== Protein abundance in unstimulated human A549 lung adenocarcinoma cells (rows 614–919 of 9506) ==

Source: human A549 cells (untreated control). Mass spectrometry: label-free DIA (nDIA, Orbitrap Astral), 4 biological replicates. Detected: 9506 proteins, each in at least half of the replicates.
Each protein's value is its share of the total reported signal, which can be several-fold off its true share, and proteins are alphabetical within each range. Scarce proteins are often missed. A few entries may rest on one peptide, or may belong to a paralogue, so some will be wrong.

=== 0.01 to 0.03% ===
Alanine--tRNA ligase, cytoplasmic (AARS1); 3-ketoacyl-CoA thiolase, mitochondrial (ACAA2); Very long-chain specific acyl-CoA dehydrogenase, mitochondrial (ACADVL); Acetyl-CoA acetyltransferase, mitochondrial (ACAT1); Acetyl-CoA acetyltransferase, cytosolic (ACAT2); Acyl-coenzyme A thioesterase 13 (ACOT13); Fatty acid CoA ligase Acsl3 (ACSL3); Alpha-centractin (ACTR1A); Proteasomal ubiquitin receptor ADRM1 (ADRM1); Adenylosuccinate lyase (ADSL); Adenylosuccinate synthetase isozyme 2 (ADSS2); Apoptosis-inducing factor 1, mitochondrial (AIFM1); Aminoacyl tRNA synthase complex-interacting multifunctional protein 1 (AIMP1); Adenylate kinase 2, mitochondrial (AK2); Aldo-keto reductase family 1 member C2 (AKR1C2); Retinal dehydrogenase 2 (ALDH1A2); Aldehyde dehydrogenase family 3 member A2 (ALDH3A2); Annexin A11 (ANXA11); Annexin A3 (ANXA3); Annexin A6 (ANXA6); Apoptosis inhibitor 5 (API5); Coatomer subunit delta (ARCN1); ADP-ribosylation factor 6 (ARF6); ADP-ribosylation factor-like protein 1 (ARL1); ADP-ribosylation factor-like protein 3 (ARL3).
Actin-related protein 2/3 complex subunit 3 (ARPC3); Actin-related protein 2/3 complex subunit 5-like protein (ARPC5L); Aspartyl/asparaginyl beta-hydroxylase (ASPH); ATP synthase F(1) complex subunit gamma, mitochondrial (ATP5F1C); ATP synthase F(1) complex subunit delta, mitochondrial (ATP5F1D); ATP synthase peripheral stalk subunit b, mitochondrial (ATP5PB); ATP synthase peripheral stalk subunit OSCP, mitochondrial (ATP5PO); V-type proton ATPase subunit d 2 (ATP6V0D2); B-cell receptor-associated protein 31 (BCAP31); Bcl-2-associated transcription factor 1 (BCLAF1); Bleomycin hydrolase (BLMH); BolA-like protein 2 (BOLA2); Transcription factor BTF3 (BTF3); Mitotic checkpoint protein BUB3 (BUB3); eIF5-mimic protein 1 (BZW2); Caldesmon (CALD1); Calpain small subunit 1 (CAPNS1); F-actin-capping protein subunit alpha-2 (CAPZA2); Chromobox protein homolog 3 (CBX3); Chromobox protein homolog 5 (CBX5); UMP-CMP kinase (CMPK1); Coatomer subunit beta (COPB1); Coronin-1B (CORO1B); Cytochrome c oxidase subunit 6C (COX6C); Copine-1 (CPNE1).
Cleavage and polyadenylation specificity factor subunit 6 (CPSF6); Casein kinase II subunit alpha (CSNK2A1); C-terminal-binding protein 2 (CTBP2); Cathepsin B (CTSB); Drebrin (DBN1); dCTP pyrophosphatase 1 (DCTPP1); DNA damage-binding protein 1 (DDB1); D-dopachrome decarboxylase (DDT); ATP-dependent RNA helicase DDX1 (DDX1); ATP-dependent RNA helicase DDX3X (DDX3X); Probable ATP-dependent RNA helicase DDX6 (DDX6); 2,4-dienoyl-CoA reductase [(3E)-enoyl-CoA-producing], mitochondrial (DECR1); Protein DEK (DEK); ATP-dependent RNA helicase DHX15 (DHX15); Dihydrolipoyl dehydrogenase, mitochondrial (DLD); DnaJ homolog subfamily A member 1 (DNAJA1); DnaJ homolog subfamily A member 2 (DNAJA2); DnaJ homolog subfamily B member 1 (DNAJB1); DnaJ homolog subfamily C member 7 (DNAJC7); Dynamin-1-like protein (DNM1L); Dynamin-3 (DNM3); Dolichol-phosphate mannosyltransferase subunit 1 (DPM1); Protein dpy-30 homolog (DPY30); Cytoplasmic dynein 1 intermediate chain 2 (DYNC1I2); Enoyl-CoA hydratase, mitochondrial (ECHS1).
Endothelial differentiation-related factor 1 (EDF1); Eukaryotic translation elongation factor 1 epsilon-1 (EEF1E1); Eukaryotic translation initiation factor 1b (EIF1B); Eukaryotic translation initiation factor 3 subunit D (EIF3D); Eukaryotic translation initiation factor 3 subunit E (EIF3E); Eukaryotic translation initiation factor 3 subunit F (EIF3F); Eukaryotic translation initiation factor 3 subunit H (EIF3H); Eukaryotic translation initiation factor 3 subunit I (EIF3I); Eukaryotic translation initiation factor 3 subunit K (EIF3K); Eukaryotic translation initiation factor 3 subunit L (EIF3L); Eukaryotic initiation factor 4A-III (EIF4A3); Eukaryotic translation initiation factor 4 gamma 2 (EIF4G2); ELAV-like protein 1 (ELAVL1); ELAV-like protein 4 (ELAVL4); Emerin (EMD); Epoxide hydrolase 1 (EPHX1); Bifunctional glutamate/proline--tRNA ligase (EPRS1); Enhancer of rudimentary homolog (ERH); ERO1-like protein alpha (ERO1A); S-formylglutathione hydrolase (ESD); Extended synaptotagmin-1 (ESYT1); Protein FAM98B (FAM98B); Phenylalanine--tRNA ligase alpha subunit (FARSA); Phenylalanine--tRNA ligase beta subunit (FARSB); Farnesyl pyrophosphate synthase (FDPS).
Fumarate hydratase, mitochondrial (FH); RNA-binding protein FXR2 (FXR2); Ras GTPase-activating protein-binding protein 2 (G3BP2); Galactokinase (GALK1); Glutamate--cysteine ligase catalytic subunit (GCLC); ATPase GET3 (GET3); Lactoylglutathione lyase (GLO1); Glutaminase kidney isoform, mitochondrial (GLS); Guanine nucleotide-binding protein G(I)/G(S)/G(O) subunit gamma-12 (GNG12); Glyoxylate reductase/hydroxypyruvate reductase (GRHPR); Eukaryotic peptide chain release factor GTP-binding subunit ERF3A (GSPT1); General transcription factor II-I (GTF2I); Histone H1.10 (H1-10); Histone H2A type 2-B (H2AC21); Very-long-chain (3R)-3-hydroxyacyl-CoA dehydratase 3 (HACD3); Hydroxyacyl-coenzyme A dehydrogenase, mitochondrial (HADH); Trifunctional enzyme subunit alpha, mitochondrial (HADHA); Histone deacetylase 1 (HDAC1); Vigilin (HDLBP); Adenosine 5'-monophosphoramidase HINT1 (HINT1); Signal peptide peptidase (HM13); High mobility group protein B2 (HMGB2); Hydroxymethylglutaryl-CoA synthase, mitochondrial (HMGCS2); Heterogeneous nuclear ribonucleoprotein U-like protein 1 (HNRNPUL1); Heterochromatin protein 1-binding protein 3 (HP1BP3).
Peroxisomal multifunctional enzyme type 2 (HSD17B4); Insulin-degrading enzyme (IDE); Isocitrate dehydrogenase [NADP], mitochondrial (IDH2); Isopentenyl-diphosphate Delta-isomerase 1 (IDI1); MICOS complex subunit MIC60 (IMMT); Importin-5 (IPO5); Lysine--tRNA ligase (KARS1); Kinesin-1 heavy chain (KIF5B); Kinesin heavy chain isoform 5C (KIF5C); Keratin, type I cytoskeletal 14 (KRT14); Endoribonuclease LACTB2 (LACTB2); Cytosol aminopeptidase (LAP3); Leucine--tRNA ligase, cytoplasmic (LARS1); Vesicular integral-membrane protein VIP36 (LMAN2); Putative RNA-binding protein Luc7-like 2 (LUC7L2); Protein mago nashi homolog 2 (MAGOHB); C-Jun-amino-terminal kinase-interacting protein 3 (MAPK8IP3); Myristoylated alanine-rich C-kinase substrate (MARCKS); Methionine--tRNA ligase, cytoplasmic (MARS1); Methionine adenosyltransferase 2 subunit beta (MAT2B); DNA replication licensing factor MCM3 (MCM3); DNA replication licensing factor MCM4 (MCM4); DNA replication licensing factor MCM5 (MCM5); Malignant T-cell-amplified sequence 1 (MCTS1); NADP-dependent malic enzyme (ME1).
NAD-dependent malic enzyme, mitochondrial (ME2); Microsomal glutathione S-transferase 1 (MGST1); Proliferation marker protein Ki-67 (MKI67); Large ribosomal subunit protein bL12m (MRPL12); ATP synthase F(0) complex subunit a (MT-ATP6); Bifunctional methylenetetrahydrofolate dehydrogenase/cyclohydrolase, mitochondrial (MTHFD2); Major vault protein (MVP); Myb-binding protein 1A (MYBBP1A); MYG1 exonuclease (MYG1); Unconventional myosin-Ib (MYO1B); Unconventional myosin-Ic (MYO1C); Asparagine--tRNA ligase, cytoplasmic (NARS1); NADH dehydrogenase [ubiquinone] 1 beta subcomplex subunit 10 (NDUFB10); NADH-ubiquinone oxidoreductase 75 kDa subunit, mitochondrial (NDUFS1); NADH dehydrogenase [ubiquinone] iron-sulfur protein 5 (NDUFS5); Nucleolar protein 58 (NOP58); Nucleoplasmin-3 (NPM3); Nuclear migration protein nudC (NUDC); Nuclear pore complex protein Nup93 (NUP93); Nuclear transport factor 2 (NUTF2); Ornithine aminotransferase, mitochondrial (OAT); Olfactory receptor 1M1 (OR1M1); Serine/threonine-protein kinase OSR1 (OXSR1); Platelet-activating factor acetylhydrolase IB subunit beta (PAFAH1B1); Platelet-activating factor acetylhydrolase IB subunit alpha2 (PAFAH1B2).
Platelet-activating factor acetylhydrolase IB subunit alpha1 (PAFAH1B3); Poly [ADP-ribose] polymerase 1 (PARP1); Protein-L-isoaspartate(D-aspartate) O-methyltransferase (PCMT1); PEST proteolytic signal-containing nuclear protein (PCNP); Programmed cell death protein 6 (PDCD6); Programmed cell death 6-interacting protein (PDCD6IP); Pyruvate dehydrogenase E1 component subunit alpha, somatic form, mitochondrial (PDHA1); PDZ and LIM domain protein 1 (PDLIM1); Xaa-Pro dipeptidase (PEPD); Phosphoribosylformylglycinamidine synthase (PFAS); Prefoldin subunit 2 (PFDN2); Prefoldin subunit 6 (PFDN6); Profilin-2 (PFN2); Profilin-3 (PFN3); Membrane-associated progesterone receptor component 1 (PGRMC1); Membrane-associated progesterone receptor component 2 (PGRMC2); Peptidyl-prolyl cis-trans isomerase NIMA-interacting 4 (PIN4); Perilipin-3 (PLIN3); Procollagen-lysine,2-oxoglutarate 5-dioxygenase 2 (PLOD2); Serum paraoxonase/arylesterase 2 (PON2); Protein phosphatase methylesterase 1 (PPME1); Serine/threonine-protein phosphatase 2A catalytic subunit alpha isoform (PPP2CA); Protein arginine N-methyltransferase 5 (PRMT5); Protein arginine N-methyltransferase 8 (PRMT8); Pre-mRNA-processing factor 19 (PRPF19).
Pre-mRNA-processing-splicing factor 8 (PRPF8); Ribose-phosphate pyrophosphokinase 2 (PRPS2); Proteasome subunit beta type-3 (PSMB3); Proteasome subunit beta type-5 (PSMB5); Proteasome subunit beta type-7 (PSMB7); 26S proteasome regulatory subunit 7 (PSMC2); 26S proteasome non-ATPase regulatory subunit 4 (PSMD4); 26S proteasome non-ATPase regulatory subunit 5 (PSMD5); 26S proteasome non-ATPase regulatory subunit 6 (PSMD6); 26S proteasome non-ATPase regulatory subunit 7 (PSMD7); Proteasome activator complex subunit 2 (PSME2); Paraspeckle component 1 (PSPC1); Phosphoserine phosphatase (PSPH); Poly(U)-binding-splicing factor PUF60 (PUF60); Glycogen phosphorylase, brain form (PYGB); Glutamine--tRNA ligase (QARS1); Ras-related protein Rab-1A (RAB1A); Ras-related protein Rab-3C (RAB3C); Ras-related protein Rab-5C (RAB5C); Ras-related C3 botulinum toxin substrate 1 (RAC1); UV excision repair protein RAD23 homolog A (RAD23A); Ran-specific GTPase-activating protein (RANBP1); Ras-related protein Rap-1b (RAP1B); Histone-binding protein RBBP7 (RBBP7); RNA-binding protein 14 (RBM14).
RNA-binding protein 39 (RBM39); Protein RCC2 (RCC2); Transforming protein RhoA (RHOA); Aminopeptidase B (RNPEP); Ribosomal protein eL42-like (RPL36AL); Dolichyl-diphosphooligosaccharide--protein glycosyltransferase subunit 2 (RPN2); Putative ribosomal protein eS10-like (RPS10P5); Small ribosomal subunit protein uS19 (RPS15); Ribonucleoside-diphosphate reductase large subunit (RRM1); Scaffold attachment factor B2 (SAFB2); Small COPII coat GTPase SAR1A (SAR1A); SAP domain-containing ribonucleoprotein (SARNP); Serine--tRNA ligase, cytoplasmic (SARS1); Sterol carrier protein 2 (SCP2); Succinate dehydrogenase [ubiquinone] iron-sulfur subunit, mitochondrial (SDHB); Protein transport protein Sec61 subunit alpha isoform 1 (SEC61A1); Protein transport protein Sec61 subunit beta (SEC61B); Septin-11 (SEPTIN11); Septin-2 (SEPTIN2); Leukocyte elastase inhibitor (SERPINB1); Serpin H1 (SERPINH1); Splicing factor 3A subunit 3 (SF3A3); Splicing factor 3B subunit 3 (SF3B3); 14-3-3 protein sigma (SFN); Sideroflexin-1 (SFXN1).
SH3 domain-binding glutamic acid-rich-like protein 3 (SH3BGRL3); Mitochondrial 2-oxoglutarate/malate carrier protein (SLC25A11); ADP/ATP translocase 1 (SLC25A4); Large neutral amino acids transporter small subunit 1 (SLC7A5); NHP2-like protein 1 (SNU13); Sepiapterin reductase (SPR); Spectrin beta chain, non-erythrocytic 1 (SPTBN1); Sorcin (SRI); Signal recognition particle 14 kDa protein (SRP14); Serine/arginine repetitive matrix protein 2 (SRRM2); Serine/arginine-rich splicing factor 9 (SRSF9); Translocon-associated protein subunit alpha (SSR1); Signal transducer and activator of transcription 1-alpha/beta (STAT1); Stomatin-like protein 2, mitochondrial (STOML2); Dolichyl-diphosphooligosaccharide--protein glycosyltransferase subunit STT3A (STT3A); TAR DNA-binding protein 43 (TARDBP); Tubulin-specific chaperone A (TBCA); Tubulin-folding cofactor B (TBCB); Very-long-chain enoyl-CoA reductase (TECR); Mitochondrial import inner membrane translocase subunit Tim13 (TIMM13); Mitochondrial import inner membrane translocase subunit TIM50 (TIMM50); Transketolase-like protein 2 (TKTL2); Calcium load-activated calcium channel (TMCO1); Transmembrane emp24 domain-containing protein 10 (TMED10); Transmembrane emp24 domain-containing protein 9 (TMED9).
Dolichyl-diphosphooligosaccharide--protein glycosyltransferase subunit TMEM258 (TMEM258); Transportin-1 (TNPO1); Mitochondrial import receptor subunit TOM40 homolog (TOMM40); DNA topoisomerase 1 (TOP1); DNA topoisomerase I, mitochondrial (TOP1MT); DNA topoisomerase 2-alpha (TOP2A); Quinone oxidoreductase PIG3 (TP53I3); Tumor protein D54 (TPD52L2); Transformer-2 protein homolog beta (TRA2B); Transcription intermediary factor 1-beta (TRIM28); Tubulin beta-4A chain (TUBB4A); Twinfilin-1 (TWF1); Thioredoxin-like protein 1 (TXNL1); U2 snRNP-associated SURP motif-containing protein (U2SURP); Ubiquitin-conjugating enzyme E2 D2 (UBE2D2); SUMO-conjugating enzyme UBC9 (UBE2I); Ubiquitin-conjugating enzyme E2 K (UBE2K); NEDD8-conjugating enzyme Ubc12 (UBE2M); Uridine 5'-monophosphate synthase (UMPS); Cytochrome b-c1 complex subunit 1, mitochondrial (UQCRC1); Putative cytochrome b-c1 complex subunit Rieske-like protein 1 (UQCRFS1P1); Vesicle-associated membrane protein-associated protein A (VAPA); Valine--tRNA ligase (VARS1); Vacuolar protein sorting-associated protein 26A (VPS26A); Vacuolar protein sorting-associated protein 35 (VPS35).
Tryptophan--tRNA ligase, cytoplasmic (WARS1); Exportin-1 (XPO1); 5'-3' exoribonuclease 2 (XRN2); Tyrosine--tRNA ligase, cytoplasmic (YARS1); Y-box-binding protein 3 (YBX3); 14-3-3 protein eta (YWHAH).